Rplp1 (Large ribosomal subunit protein P1), Mus musculus (entries 1 to 217 of 434)

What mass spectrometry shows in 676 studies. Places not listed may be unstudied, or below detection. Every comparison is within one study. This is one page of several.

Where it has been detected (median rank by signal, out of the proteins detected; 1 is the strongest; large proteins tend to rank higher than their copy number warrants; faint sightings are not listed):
* spinal cord stem cell cultures; no. 13 of 7700 (1 study)
* Hoxb8 progenitor cells; no. 32 of 4800 (1 study)
* preCFU-E bone marrow progenitors; no. 34 of 4400 (1 study)
* liver-recruited macrophages; no. 40 of 4600 (1 study)
* RIL-175 cells; no. 31 of 1900 (1 study)
* Hepa 1-6 cells; no. 60 of 6100 (2 studies, 11 to 110)
* C2C12 myoblasts; no. 38 of 1700 (1 study)
* calvarial osteoblasts; no. 66 of 4800 (1 study)
* mast cells; no. 86 of 6600 (1 study)
* embryonic cerebral cortex; no. 84 of 6200 (2 studies, 16 to 150)
* 3T3-L1 adipocytes; no. 63 of 3000 (1 study)
* LSK hematopoietic stem and progenitor cells; no. 46 of 1500 (1 study)
* Renca cells; no. 36 of 920 (1 study)
* preMegE bone marrow progenitors; no. 83 of 4200 (1 study)
* Hoxb8-derived macrophages; no. 100 of 5100 (2 studies, 90 to 110)
* hippocampal CA pyramidal cell layer; no. 86 of 3800 (1 study)
* bone marrow stromal cells; no. 40 of 800 (1 study)
* forepaw; no. 93 of 3500 (1 study)
* embryonic stem cells; no. 110 of 5000 (23 studies, middle half 55 to 400)
* pancreatic cancer cells; no. 140 of 7100 (1 study)
* dentate gyrus granule cell layer; no. 110 of 3700 (1 study)
* hematopoietic progenitor cells; no. 140 of 6600 (1 study)
* intestinal epithelial cells; no. 160 of 7300 (1 study)
* CD8+ T cells; no. 170 of 6700 (13 studies, middle half 130 to 640)
* gonadal white adipocytes; no. 200 of 7600 (1 study)
* neuroblastoma tumor; no. 210 of 8200 (2 studies, 67 to 340)
* renal proximal tubule cells; no. 100 of 2000 (1 study)
* splenic CD4+ T cells; no. 96 of 1700 (1 study)
* intestinal organoids; no. 160 of 4600 (3 studies, 40 to 380)
* gastruloids; no. 170 of 5000 (1 study)
* pancreas; no. 120 of 2700 (5 studies, 57 to 430)
* C2C12 myotubes; no. 150 of 3800 (3 studies, 74 to 350)
* oocytes and preimplantation embryos; no. 120 of 2600 (1 study)
* BV-2 cells; no. 190 of 6000 (5 studies, 98 to 1800)
* primary myoblasts; no. 190 of 5000 (2 studies, 26 to 360)
* small cell lung cancer cells; no. 210 of 5700 (1 study)
* mIMCD-3 cells; no. 190 of 4700 (1 study)
* astrocytes; no. 240 of 6800 (2 studies, 150 to 320)
* bone marrow; no. 150 of 2500 (3 studies, 65 to 220)
* spleen T cells; no. 170 of 3300 (1 study)
* macrophages; no. 220 of 5500 (2 studies, 130 to 320)
* Hoxb8-derived neutrophils; no. 190 of 3900 (1 study)
* dorsal root ganglion; no. 270 of 7900 (3 studies, 220 to 1400)
* NCU10K cells; no. 190 of 3600 (1 study)
* γδT17 cells; no. 260 of 6100 (1 study)
* prostate; no. 180 of 3100 (2 studies, 69 to 290)
* retinal progenitor cells; no. 230 of 4700 (1 study)
* iKras PDAC cells; no. 240 of 5100 (1 study)
* fetal liver HSPCs; no. 210 of 3800 (1 study)
* bEnd.3 cells; no. 260 of 5300 (2 studies, 51 to 470)
* pericytes; no. 260 of 5000 (1 study)
* AML cells; no. 280 of 5600 (1 study)
* Pfa1 cells; no. 240 of 4100 (1 study)
* osteoclasts; no. 220 of 3400 (1 study)
* mammary tumor cells; no. 200 of 2800 (2 studies, 96 to 300)
* paw skin; no. 320 of 6900 (2 studies, 310 to 330)
* pluripotent stem cells; no. 330 of 7000 (1 study)
* NIH-3T3 cells; no. 270 of 4400 (8 studies, middle half 170 to 390)
* Pfa1 embryonic fibroblasts; no. 180 of 1900 (1 study)
* full-grown oocytes; no. 190 of 2200 (1 study)
* blastocyst; no. 270 of 4200 (5 studies, 57 to 910)
* RAW264.7 cells; no. 220 of 2800 (5 studies, 13 to 1100)
* hepatocytes; no. 270 of 3900 (5 studies, 100 to 5200)
* neocortex; no. 300 of 5100 (1 study)
* intestinal dendritic cells; no. 100 of 580 (1 study)
* cytotoxic T cells; no. 360 of 6600 (5 studies, 140 to 650)
* peritoneal macrophages; no. 370 of 6800 (1 study)
* pancreatic islets; no. 350 of 5700 (6 studies, 97 to 4100)
* thymus; no. 420 of 7800 (3 studies, 290 to 3200)
* bone marrow-derived macrophages (Mus musculus with Mycobacterium avium); no. 230 of 2100 (1 study)
* CGR8 cells; no. 380 of 6000 (1 study)
* cecum; no. 330 of 4200 (1 study)
* cardiac outflow tract; no. 410 of 6200 (1 study)
* monocytic MDSCs; no. 230 of 1900 (1 study)
* cochlea; no. 190 of 1300 (1 study)
* RAW264.7 cells (Mus musculus with Streptococcus suis); no. 290 of 2800 (1 study)
* Y1 cells; no. 320 of 3400 (1 study)
* activated splenocytes; no. 410 of 5000 (1 study)
* kidney medullary cells; no. 370 of 4200 (1 study)
* AML12 cells; no. 370 of 4100 (3 studies, 52 to 1500)
* spinal cord macrophages; no. 530 of 8400 (1 study)
* ileum (Mus musculus with Schistosoma mansoni); no. 190 of 1100 (1 study)
* brain endothelial cells; no. 420 of 4900 (4 studies, 220 to 790)
* cortical neurons (Mus musculus with West Nile virus); no. 420 of 4800 (1 study)
* KPK cells; no. 370 of 3700 (1 study)
* immortalized bone marrow-derived macrophages; no. 400 of 3900 (4 studies, 40 to 2800)
* soleus muscle; no. 330 of 2500 (4 studies, 290 to 890)
* activated B cells; no. 580 of 7800 (2 studies, 300 to 860)
* peripheral nerve; no. 360 of 2900 (1 study)
* intestine; no. 580 of 7600 (3 studies, 99 to 1000)
* pre-B cells; no. 370 of 3000 (2 studies, 43 to 700)
* olfactory bulb; no. 390 of 3200 (2 studies, 300 to 470)
* testis; no. 450 of 4400 (7 studies, 120 to 3400)
* microglia; no. 530 of 6000 (7 studies, 280 to 3900)
* bone marrow-derived macrophages; no. 410 of 3500 (11 studies, middle half 150 to 2200)
* preosteoclasts; no. 520 of 5600 (1 study)
* stomach; no. 630 of 8000 (2 studies, 110 to 1200)
* spleen; no. 530 of 5700 (12 studies, middle half 210 to 880)
* neural stem cells; no. 450 of 4000 (3 studies, 23 to 5200)
* embryonic fibroblasts; no. 490 of 4500 (22 studies, middle half 180 to 970)
* retina; no. 450 of 3700 (6 studies, 160 to 2600)
* jejunum; no. 550 of 5400 (3 studies, 160 to 1300)
* head; no. 570 of 5800 (1 study)
* KP-1 cells; no. 460 of 3600 (1 study)
* MPC3 cells; no. 390 of 2500 (1 study)
* embryonic heart ventricle; no. 170 of 500 (1 study)
* bone marrow monocytes; no. 500 of 4100 (1 study)
* MutuDC cells; no. 620 of 6400 (1 study)
* MEF cells; no. 560 of 5100 (1 study)
* Ba/F3 cells; no. 520 of 4300 (2 studies, 110 to 920)
* cortical astrocytes; no. 270 of 1200 (1 study)
* back skin; no. 480 of 3600 (1 study)
* subcutaneous white adipose tissue; no. 670 of 6900 (2 studies, 320 to 1000)
* oocytes; no. 490 of 3600 (4 studies, 390 to 770)
* circle of Willis; no. 520 of 4000 (1 study)
* IMG microglial cells; no. 730 of 7700 (2 studies, 53 to 1400)
* fibroblasts; no. 670 of 6400 (2 studies, 250 to 1100)
* cortical neurons; no. 590 of 4800 (8 studies, middle half 390 to 820)
* blood progenitor cells; no. 770 of 8300 (1 study)
* primary hepatocytes; no. 600 of 4900 (2 studies, 300 to 890)
* GT1-7 cells; no. 520 of 3700 (1 study)
* Purkinje cells; no. 440 of 2600 (1 study)
* reprogrammed hepatocytes; no. 540 of 3800 (1 study)
* pancreatic beta cells; no. 450 of 2700 (2 studies, 230 to 670)
* Th17 cells; no. 490 of 3100 (1 study)
* distal colon; no. 680 of 6000 (1 study)
* CD4+ T cells; no. 720 of 6600 (8 studies, middle half 320 to 1900)
* left atrium; no. 660 of 5500 (1 study)
* CT26 cells; no. 410 of 2100 (1 study)
* bone marrow pro/pre-B cells; no. 600 of 4200 (1 study)
* proximal colon; no. 730 of 5900 (1 study)
* T-cell blasts; no. 610 of 4100 (1 study)
* cardiomyocytes; no. 710 of 5500 (3 studies, 290 to 2600)
* lung fibroblasts; no. 810 of 7100 (1 study)
* skeletal muscle; no. 570 of 3500 (10 studies, middle half 330 to 890)
* round spermatids; no. 770 of 6100 (2 studies, 170 to 1400)
* neural retina; no. 780 of 6200 (2 studies, 420 to 1100)
* triceps brachii muscle; no. 440 of 2000 (1 study)
* right atrium; no. 740 of 5500 (1 study)
* superior mesenteric artery; no. 500 of 2400 (1 study)
* LM3 cells; no. 780 of 5800 (1 study)
* Neuro-2a cells; no. 760 of 5200 (4 studies, 81 to 1000)
* right ventricle; no. 740 of 4900 (3 studies, 590 to 1300)
* bone marrow neutrophils; no. 650 of 3700 (2 studies, 250 to 1000)
* lineage-negative bone marrow cells; no. 670 of 4000 (1 study)
* pulmonary artery smooth muscle cells; no. 500 of 2200 (1 study)
* colon; no. 630 of 3300 (8 studies, middle half 360 to 1000)
* liver endothelial cells; no. 710 of 4100 (1 study)
* sciatic nerve; no. 900 of 6400 (5 studies, 700 to 1300)
* lung; no. 850 of 5700 (15 studies, middle half 640 to 1400)
* ventral mesencephalon; no. 430 of 1500 (1 study)
* brown adipose tissue; no. 650 of 3300 (9 studies, middle half 600 to 920)
* immortalized macrophages; no. 810 of 4900 (1 study)
* cortical cultures; no. 610 of 2700 (2 studies, 160 to 1100)
* heart left ventricle; no. 560 of 2200 (5 studies, 330 to 1300)
* lymph node fibroblastic reticular cells; no. 630 of 2800 (1 study)
* liver; no. 810 of 4500 (71 studies, middle half 520 to 1400)
* heart; no. 720 of 3400 (27 studies, middle half 490 to 1200)
* dentate gyrus; no. 760 of 3800 (2 studies, 180 to 1300)
* pancreatic ductal adenocarcinoma xenograft (Homo sapiens with Mus musculus); no. 670 of 2800 (1 study)
* embryo; no. 930 of 5400 (2 studies, 310 to 1600)
* cortical cultures (Mus musculus with Human alphaherpesvirus 1); no. 820 of 4100 (1 study)
* small intestine; no. 1100 of 6900 (1 study)
* lens; no. 720 of 3100 (2 studies, 460 to 970)
* neural progenitor cells; no. 630 of 2400 (3 studies, 590 to 760)
* bone marrow-derived dendritic cells (Mus musculus with Murine coronavirus); no. 660 of 2600 (1 study)
* colon epithelial cells; no. 900 of 4700 (5 studies, 82 to 2700)
* striatum; no. 890 of 4500 (5 studies, 530 to 2200)
* ileum; no. 530 of 1600 (3 studies, 290 to 580)
* hypothalamus; no. 890 of 4400 (6 studies, 95 to 3500)
* left ventricle; no. 940 of 4900 (4 studies, 660 to 3400)
* medial forebrain bundle; no. 520 of 1500 (1 study)
* mixed forebrain culture; no. 790 of 3300 (1 study)
* CLU177 cells; no. 930 of 4100 (1 study)
* glomerulus; no. 1100 of 6100 (3 studies, 990 to 1600)
* brain; no. 970 of 4400 (31 studies, middle half 470 to 1600)
* hippocampus; no. 950 of 4100 (26 studies, middle half 520 to 1400)
* spinal cord; no. 1100 of 5400 (2 studies, 480 to 1700)
* epididymal white adipose tissue; no. 1000 of 4800 (5 studies, 430 to 1300)
* natural killer cells; no. 1000 of 4600 (2 studies, 350 to 1700)
* hippocampal neurons; no. 1300 of 7300 (2 studies, 510 to 2100)
* nucleus accumbens; no. 660 of 1900 (3 studies, 620 to 1100)
* amniotic fluid; no. 350 of 530 (1 study)
* 2-cell embryo; no. 740 of 2200 (1 study)
* caudate putamen; no. 600 of 1500 (1 study)
* lens fiber cells; no. 770 of 2400 (1 study)
* forebrain; no. 1100 of 4700 (2 studies, 620 to 1600)
* primary neurons; no. 1100 of 5000 (2 studies, 280 to 2000)
* motor cortex; no. 730 of 2100 (1 study)
* skin fibroblasts; no. 1200 of 5400 (1 study)
* 1-cell embryo; no. 810 of 2500 (1 study)
* spermatocytes; no. 1400 of 7000 (1 study)
* aorta; no. 870 of 2800 (4 studies, 210 to 960)
* gastrocnemius muscle; no. 1000 of 3800 (4 studies, 280 to 1100)
* cortex; no. 1100 of 4200 (1 study)
* 8-cell embryo; no. 1000 of 3900 (2 studies, 650 to 1400)
* Th2 cells; no. 1400 of 7200 (1 study)
* embryo head; no. 1500 of 7400 (1 study)
* sperm; no. 880 of 2700 (1 study)
* Hoxb8-FL cells; no. 880 of 2600 (1 study)
* cortical thymic epithelial cells; no. 960 of 2900 (1 study)
* cortico-hippocampal neurons; no. 1100 of 3800 (1 study)
* rectus femoris muscle; no. 930 of 2700 (1 study)
* submandibular gland; no. 1100 of 3900 (1 study)
* skin; no. 940 of 2600 (4 studies, 270 to 1200)
* sublingual gland; no. 1100 of 3900 (1 study)
* T cells; no. 1500 of 6100 (3 studies, 260 to 1900)
* muscle satellite cells; no. 1000 of 2700 (1 study)
* medial prefrontal cortex; no. 960 of 2400 (1 study)
* kidney; no. 1400 of 4700 (16 studies, middle half 1100 to 1700)
* muscle; no. 1200 of 3500 (2 studies, 920 to 1500)
* synovial fluid; no. 920 of 2000 (1 study)
* spermatogonia; no. 1600 of 5900 (2 studies, 640 to 2600)
* podocytes; no. 1200 of 3500 (1 study)
* glomerular endothelial cells; no. 1400 of 4000 (1 study)
* cortical GFP-negative cells; no. 1400 of 3900 (2 studies, 380 to 2400)
* skeletal muscle fibers; no. 790 of 1200 (2 studies, 410 to 1200)